Title: Staphylococcus aureus rplO, Large ribosomal subunit protein uL15

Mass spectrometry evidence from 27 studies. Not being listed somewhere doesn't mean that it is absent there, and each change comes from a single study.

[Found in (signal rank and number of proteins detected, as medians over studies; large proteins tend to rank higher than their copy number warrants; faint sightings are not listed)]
- cultured cells; #100 of 1300 (22 studies, middle half 52 to 180)

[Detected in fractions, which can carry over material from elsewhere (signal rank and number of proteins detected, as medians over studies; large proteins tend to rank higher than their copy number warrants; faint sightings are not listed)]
- cultured cells, cell surface; #59 of 630 (2 studies, 32 to 86)
- cultured cells, cytoplasm; #97 of 730 (1 study)
- cultured cells, culture medium; #120 of 590 (3 studies, 56 to 210)

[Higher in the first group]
- Staphylococcus aureus strain BPH2760 cultured cells | pooled human serum (2 h) vs RPMI 1640 medium (2 h) | 1.7-fold (n=6)
- Staphylococcus aureus USA300 JE2 strains grown in Mueller-Hinton broth | monensin-resistant mutant 4 vs susceptible parent strain | 1.4-fold (n=2)
- secreted proteins from Staphylococcus aureus USA300 LAC cultures grown in TSB | 6 h vs 3 h of growth | 1.6-fold (n=4)
- secreted proteins from Staphylococcus aureus USA300 LAC cultures grown in TSB | 16 h vs 3 h of growth | 1.8-fold (n=4)

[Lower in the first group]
- secreted proteins (TCA-precipitated culture supernatant) of Staphylococcus aureus USA300 LAC grown in TSB for 15 h | xdrA mutant vs wild type, stationary phase (15 h) | 1.7-fold (n=3)
- Staphylococcus aureus USA300 Lac (JE2) cells | 6 µM L15 (5 h) vs DMSO | 1.5-fold (n=4)
- Staphylococcus aureus USA300 JE2 cultures in BHI broth | cefazolin (16 µg/mL) vs untreated | 2.1-fold (n=3)
- Staphylococcus aureus JE2 (MRSA) cultures grown on agar | growth on bovine serum vs growth on BHI | 2.3-fold (n=5)
- Staphylococcus aureus JE2 (MRSA) cultures grown on agar | growth in milk vs growth on BHI | 5.2-fold (n=5)
- Staphylococcus aureus JE2 (MRSA) cultures grown on agar | growth in milk vs growth on bovine serum | 2.1-fold (n=5)

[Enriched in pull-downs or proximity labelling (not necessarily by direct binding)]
- activity-based probe pull-downs from Staphylococcus aureus cells | ABP4 probe (5 uM) vs DMSO | 2.1-fold (n=3)

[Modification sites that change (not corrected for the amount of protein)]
- S131 phosphorylation (P0A0F8): Staphylococcus aureus NCTC 8325 cells | acidic pH 5.5 vs pH 7.4, wild type | 2.8-fold higher (n=4)
- S42 phosphorylation (P0A0F8): Staphylococcus aureus cultures exposed to acidic DMEM | stp deletion vs wild type | 1.7-fold lower (n=4)